Nuclear receptor subfamily 1 group I member 3 (NR1I3) in Homo sapiens

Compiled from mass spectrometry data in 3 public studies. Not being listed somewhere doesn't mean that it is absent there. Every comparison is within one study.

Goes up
human K562 chronic myeloid leukemia cells and their imatinib-resistant derivative ImR | imatinib-resistant ImR vs parental K562, both drug-free | 1.7× (n=4)
human LUHMES cells differentiated towards neurons in culture | day 15 of differentiation vs day 0, wild type | 3.3× (n=3)

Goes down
human HMC3 microglial cells | Torin2 (24 h) vs DMSO | 1.6× (n=3)